## Proteome of mouse neural stem cells differentiated from E14 embryonic stem cells [1-238 of 3101]

Mouse E14 embryonic stem cells, derived from a male 129/Ola blastocyst, were differentiated in culture towards neural stem cells for five days and then analysed as whole-cell extracts. These unmodified parental cells served as the wild-type reference in a study of the histidine methyltransferase METTL9 during neural development.

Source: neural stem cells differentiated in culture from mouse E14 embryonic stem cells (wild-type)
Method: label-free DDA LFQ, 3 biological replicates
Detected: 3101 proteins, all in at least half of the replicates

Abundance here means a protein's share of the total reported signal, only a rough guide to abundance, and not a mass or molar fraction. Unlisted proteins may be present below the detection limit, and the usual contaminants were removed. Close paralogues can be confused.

Actin, cytoplasmic 1 (Actb): 2.7%; Glyceraldehyde-3-phosphate dehydrogenase (Gapdh): 1.2%; Tubulin alpha-1B chain (Tuba1b): 1.2%; Histone H2B type 1-P (Hist1h2bp/H2bc12/H2bc4/…): 1.1%; Elongation factor 1-alpha 1 (Eef1a1): 1.1%; Actin, alpha skeletal muscle (Acta1/Actc1/Actg2/…): 1.1%; Nucleophosmin (Npm1): 1%; Tubulin beta-4B chain (Tubb4b): 1%.
Heat shock protein HSP 90-beta (Hsp90ab1): 0.99%; Peptidyl-prolyl cis-trans isomerase A (Ppia): 0.96%; Tubulin beta-5 chain (Tubb5): 0.88%; Protein SET (Set): 0.84%; Alpha-enolase (Eno1): 0.83%; Pyruvate kinase PKM (Pkm): 0.79%; Tubulin beta-2B chain (Tubb2b): 0.72%; Small ribosomal subunit protein eS7 (Rps7): 0.72%.
Ubiquitin-ribosomal protein eS31 fusion protein (Rps27a/Uba52/Ubb/…): 0.67%; Heat shock cognate 71 kDa protein (Hspa8): 0.61%; Histone H4 (H4c1): 0.6%; Histone H1.2 (H1-2): 0.53%; Elongation factor 2 (Eef2): 0.52%; Prothymosin alpha (Ptma): 0.52%; Large ribosomal subunit protein P1 (Rplp1): 0.51%; Large ribosomal subunit protein P2 (Rplp2): 0.5%.
Eukaryotic translation initiation factor 5A-1 (Eif5a/Eif5a2): 0.49%; Histone H3.2 (H3c2): 0.49%; Cofilin-1 (Cfl1): 0.48%; Macrophage migration inhibitory factor (Mif): 0.47%; Nucleosome assembly protein 1-like 1 (Nap1l1): 0.45%; Nucleolin (Ncl): 0.45%; 14-3-3 protein epsilon (Ywhae): 0.44%; Elongation factor 1-gamma (Eef1g): 0.44%.
Peroxiredoxin-4 (Prdx4): 0.44%; Small ribosomal subunit protein eS10 (Rps10): 0.43%; Heterogeneous nuclear ribonucleoproteins A2/B1 (Hnrnpa2b1): 0.43%; Large ribosomal subunit protein uL30 (Rpl7): 0.42%; Heat shock protein HSP 90-alpha (Hsp90aa1): 0.42%; L-lactate dehydrogenase A chain (Ldha): 0.41%; 14-3-3 protein zeta/delta (Ywhaz): 0.39%; Peroxiredoxin-1 (Prdx1): 0.39%.
Small ribosomal subunit protein uS5 (Rps2): 0.39%; Translationally-controlled tumor protein (Tpt1): 0.38%; Heterogeneous nuclear ribonucleoprotein K (Hnrnpk): 0.38%; Elongation factor 1-beta (Eef1b): 0.37%; Small ribosomal subunit protein uS15 (Rps13): 0.35%; SERPINE1 mRNA-binding protein 1 (Serbp1): 0.35%; Polypyrimidine tract-binding protein 1 (Ptbp1): 0.34%; Heterogeneous nuclear ribonucleoprotein A1 (Hnrnpa1): 0.33%.
Small ribosomal subunit protein uS2 (Rpsa): 0.33%; RNA-binding protein 3 (Rbm3): 0.33%; 60 kDa heat shock protein, mitochondrial (Hspd1): 0.33%; High mobility group protein B2 (Hmgb2): 0.32%; Histone H2AX (H2ax): 0.32%; High mobility group protein B1 (Hmgb1): 0.31%; Small ribosomal subunit protein eS28 (Rps28): 0.31%; T-complex protein 1 subunit zeta (Cct6a): 0.31%.
Profilin-1 (Pfn1): 0.3%; Small ribosomal subunit protein uS9 (Rps16): 0.3%; Phosphoglycerate kinase 1 (Pgk1): 0.3%; Transitional endoplasmic reticulum ATPase (Vcp): 0.29%; Small ribosomal subunit protein eS19 (Rps19): 0.29%; Phosphoglycerate mutase 1 (Pgam1): 0.29%; Large ribosomal subunit protein eL31 (Rpl31): 0.29%; 14-3-3 protein sigma (Sfn): 0.28%.
Nucleoside diphosphate kinase B (Nme2): 0.28%; Triosephosphate isomerase (Tpi1): 0.27%; Adenylosuccinate synthetase isozyme 2 (Adss2): 0.27%; Heterogeneous nuclear ribonucleoprotein A/B (Hnrnpab): 0.26%; GTP-binding nuclear protein Ran (Ran/Rasl2-9): 0.26%; Small ribosomal subunit protein eS4 (Rps4x): 0.26%; Small ribosomal subunit protein uS10 (Rps20): 0.26%; Large ribosomal subunit protein eL18 (Rpl18): 0.26%.
Peroxiredoxin-6 (Prdx6): 0.25%; Solute carrier family 2, facilitated glucose transporter member 1 (Slc2a1): 0.24%; Myelin expression factor 2 (Myef2): 0.24%; Peroxiredoxin-2 (Prdx2): 0.24%; Small ribosomal subunit protein uS3 (Rps3): 0.23%; Exportin-2 (Cse1l): 0.23%; ATP-dependent RNA helicase DDX3X (Ddx3x/D1Pas1): 0.22%; Eukaryotic initiation factor 4A-I (Eif4a1): 0.22%.
Thymosin beta-10 (Tmsb10): 0.21%; Nucleoside diphosphate kinase A (Nme1): 0.21%; Calmodulin-3 (Calm3/Calm2/Calm1/…): 0.21%; Histone H1.5 (H1-5): 0.21%; Fatty acid synthase (Fasn): 0.21%; Small ribosomal subunit protein eS24 (Rps24): 0.21%; Protein disulfide-isomerase A3 (Pdia3): 0.21%; Transketolase (Tkt): 0.2%.
Thioredoxin (Txn): 0.2%; Polyadenylate-binding protein 1 (Pabpc1): 0.2%; Ribosomal protein eL22-like 1 (Rpl22l1): 0.2%; Large ribosomal subunit protein eL22 (Rpl22): 0.2%; T-complex protein 1 subunit epsilon (Cct5): 0.2%; Fructose-bisphosphate aldolase A (Aldoa): 0.2%; Malate dehydrogenase, mitochondrial (Mdh2): 0.2%; 10 kDa heat shock protein, mitochondrial (Hspe1): 0.19%.
Small ribosomal subunit protein eS1 (Rps3a): 0.19%; Large ribosomal subunit protein uL3 (Rpl3): 0.19%; Glutathione S-transferase omega-1 (Gsto1): 0.19%; Large ribosomal subunit protein eL15 (Rpl15): 0.19%; Small ribosomal subunit protein eS25 (Rps25): 0.18%; Myosin light polypeptide 6 (Myl6): 0.18%; Small ribosomal subunit protein eS17 (Rps17): 0.18%; Superoxide dismutase [Cu-Zn] (Sod1): 0.18%.
14-3-3 protein theta (Ywhaq): 0.18%; Heterogeneous nuclear ribonucleoprotein A3 (Hnrnpa3): 0.18%; Mitogen-activated protein kinase kinase kinase 19 (Map3k19): 0.18%; Ras GTPase-activating protein-binding protein 1 (G3bp1): 0.18%; Tubulin alpha-1A chain (Tuba1a): 0.17%; Large ribosomal subunit protein uL15 (Rpl27a): 0.17%; Large ribosomal subunit protein uL10 (Rplp0): 0.17%; Isocitrate dehydrogenase [NADP] cytoplasmic (Idh1): 0.17%.
Large ribosomal subunit protein uL5 (Rpl11): 0.17%; Elongation factor 1-delta (Eef1d): 0.17%; Large ribosomal subunit protein eL6 (Rpl6): 0.17%; Farnesyl pyrophosphate synthase (Fdps): 0.17%; Large ribosomal subunit protein eL19 (Rpl19): 0.17%; Importin-5 (Ipo5): 0.16%; Large ribosomal subunit protein eL13 (Rpl13): 0.16%; Heterogeneous nuclear ribonucleoprotein F (Hnrnpf): 0.16%.
Small ribosomal subunit protein uS17 (Rps11): 0.16%; Heterogeneous nuclear ribonucleoprotein A0 (Hnrnpa0): 0.16%; Small ribosomal subunit protein uS13 (Rps18): 0.16%; Large ribosomal subunit protein uL23 (Rpl23a): 0.16%; Dystonin (Dst): 0.16%; Large ribosomal subunit protein eL27 (Rpl27): 0.16%; T-complex protein 1 subunit beta (Cct2): 0.16%; Large ribosomal subunit protein eL14 (Rpl14): 0.16%.
Complement component 1 Q subcomponent-binding protein, mitochondrial (C1qbp): 0.16%; Large ribosomal subunit protein uL22 (Rpl17): 0.16%; Serine/arginine-rich splicing factor 3 (Srsf3): 0.16%; Histone H1.4 (H1-4): 0.16%; Probable ATP-dependent RNA helicase DDX5 (Ddx5): 0.15%; Small ribosomal subunit protein uS4 (Rps9): 0.15%; 14-3-3 protein gamma (Ywhag): 0.15%; Small ribosomal subunit protein RACK1 (Rack1): 0.15%.
Importin subunit beta-1 (Kpnb1): 0.15%; Pre-mRNA-processing factor 19 (Prpf19): 0.15%; Large ribosomal subunit protein eL29 (Rpl29): 0.15%; Prostaglandin E synthase 3 (Ptges3): 0.14%; Heterogeneous nuclear ribonucleoprotein D0 (Hnrnpd): 0.14%; Large ribosomal subunit protein uL4 (Rpl4): 0.14%; Small ribosomal subunit protein eS8 (Rps8): 0.14%; Large ribosomal subunit protein eL20 (Rpl18a): 0.14%.
Large ribosomal subunit protein uL6 (Rpl9): 0.14%; Tropomyosin alpha-1 chain (Tpm1): 0.14%; Small ribosomal subunit protein eS6 (Rps6): 0.13%; Transcription intermediary factor 1-beta (Trim28): 0.13%; Small ribosomal subunit protein uS8 (Rps15a): 0.13%; Small ribosomal subunit protein uS11 (Rps14): 0.13%; Myb-binding protein 1A (Mybbp1a): 0.13%; Large ribosomal subunit protein uL11 (Rpl12): 0.13%.
ATP synthase F(1) complex catalytic subunit beta, mitochondrial (Atp5f1b): 0.13%; Nascent polypeptide-associated complex subunit alpha (Naca): 0.13%; Histone H1.1 (H1-1): 0.13%; Splicing factor, proline- and glutamine-rich (Sfpq): 0.13%; Ubiquitin-like FUBI-ribosomal protein eS30 fusion protein (Fau): 0.13%; Peptidyl-prolyl cis-trans isomerase D (Ppid): 0.13%; Small ribosomal subunit protein eS12 (Rps12): 0.13%; Serine/threonine-protein phosphatase PP1-alpha catalytic subunit (Ppp1ca): 0.13%.
Calnexin (Canx): 0.13%; Acidic leucine-rich nuclear phosphoprotein 32 family member B (Anp32b): 0.13%; Small ribosomal subunit protein eS26 (Rps26): 0.13%; Ubiquitin-conjugating enzyme E2 L3 (Ube2l3): 0.13%; Large ribosomal subunit protein uL1 (Rpl10a): 0.12%; Far upstream element-binding protein 2 (Khsrp): 0.12%; 6-phosphogluconate dehydrogenase, decarboxylating (Pgd): 0.12%; Transcription factor BTF3 (Btf3): 0.12%.
Large ribosomal subunit protein eL8 (Rpl7a): 0.12%; RNA-binding protein FUS (Fus): 0.12%; Large ribosomal subunit protein eL32 (Rpl32): 0.12%; Prohibitin 1 (Phb1): 0.12%; Hepatoma-derived growth factor (Hdgf): 0.12%; Large ribosomal subunit protein uL14 (Rpl23): 0.12%; Small ribosomal subunit protein uS7 (Rps5): 0.12%; T-complex protein 1 subunit delta (Cct4): 0.12%.
Large ribosomal subunit protein uL2 (Rpl8): 0.11%; Glutaredoxin-3 (Glrx3): 0.11%; IQ calmodulin-binding motif-containing protein 1 (Iqcb1): 0.11%; Rho GDP-dissociation inhibitor 1 (Arhgdia): 0.11%; Enhancer of rudimentary homolog (Erh): 0.11%; Histone-binding protein RBBP7 (Rbbp7): 0.11%; Large ribosomal subunit protein uL29 (Rpl35): 0.11%; 14-3-3 protein beta/alpha (Ywhab): 0.11%.
Cilia- and flagella-associated protein 36 (Cfap36): 0.11%, detected in 2 of 3; Poly(rC)-binding protein 1 (Pcbp1): 0.11%; Elongation factor-like GTPase 1 (Efl1): 0.11%; Calreticulin (Calr): 0.11%; Large ribosomal subunit protein eL38 (Rpl38): 0.11%; TAR DNA-binding protein 43 (Tardbp): 0.11%; Large ribosomal subunit protein eL33 (Rpl35a): 0.11%; Rab GDP dissociation inhibitor beta (Gdi2): 0.11%.
Matrin-3 (Matr3): 0.11%; T-complex protein 1 subunit alpha (Tcp1): 0.11%; T-complex protein 1 subunit gamma (Cct3): 0.11%; High mobility group protein HMG-I/HMG-Y (Hmga1): 0.11%; Hydroxymethylglutaryl-CoA synthase, cytoplasmic (Hmgcs1): 0.11%; Heterogeneous nuclear ribonucleoprotein U (Hnrnpu): 0.11%; Adenosylhomocysteinase (Ahcy): 0.11%; ATP synthase F(1) complex subunit alpha, mitochondrial (Atp5f1a): 0.1%.
Small ubiquitin-related modifier 3 (Sumo3): 0.1%; Large ribosomal subunit protein eL28 (Rpl28): 0.1%; Nuclear autoantigenic sperm protein (Nasp): 0.1%; Heterogeneous nuclear ribonucleoprotein H (Hnrnph1): 0.1%; Large ribosomal subunit protein eL34 (Rpl34): 0.1%; Destrin (Dstn): 0.1%; Heat shock 70 kDa protein 4 (Hspa4): 0.1%; Proteasome subunit alpha type-7 (Psma7): 0.1%.
Phosphatidylethanolamine-binding protein 1 (Pebp1): 0.1%; Serine/arginine-rich splicing factor 2 (Srsf2): 0.1%; Y-box-binding protein 1 (Ybx1): 0.1%; ADP/ATP translocase 1 (Slc25a4): 0.1%; Large ribosomal subunit protein uL24 (Rpl26): 0.099%; Stress-70 protein, mitochondrial (Hspa9): 0.099%; Ubiquitin-conjugating enzyme E2 N (Ube2n): 0.099%; Protein dpy-30 homolog (Dpy30): 0.098%.
Cytochrome b5 type B (Cyb5b): 0.097%; Large ribosomal subunit protein eL30 (Rpl30): 0.095%; Stress-induced-phosphoprotein 1 (Stip1): 0.095%; Protein disulfide-isomerase (P4hb): 0.095%; Large ribosomal subunit protein eL43 (Rpl37a): 0.095%; Proliferating cell nuclear antigen (Pcna): 0.094%; Large ribosomal subunit protein eL42 (Rpl36a): 0.093%; T-complex protein 1 subunit eta (Cct7): 0.092%.
Endoplasmic reticulum chaperone BiP (Hspa5): 0.092%; ATP-citrate synthase (Acly): 0.091%; Heterogeneous nuclear ribonucleoprotein M (Hnrnpm): 0.091%; Small ribosomal subunit protein uS12 (Rps23): 0.091%; Caprin-1 (Caprin1): 0.09%; Clathrin heavy chain 1 (Cltc): 0.09%; Stathmin (Stmn1): 0.089%; Fatty acid-binding protein 5 (Fabp5): 0.089%.
Heterogeneous nuclear ribonucleoprotein Q (Syncrip): 0.089%; Histone-binding protein RBBP4 (Rbbp4): 0.088%; Ran-specific GTPase-activating protein (Ranbp1): 0.088%; Carbonic anhydrase 2 (Ca2): 0.087%; Obg-like ATPase 1 (Ola1): 0.087%; Large ribosomal subunit protein uL16 (Rpl10/Rpl10l): 0.087%.

Cytoskeletal proteins, glycolytic enzymes, translation factors, chaperones and histones lead the list, as expected for proliferating cultured cells. The stem-cell factor UTF1 is still detected, consistent with a culture early in neural commitment.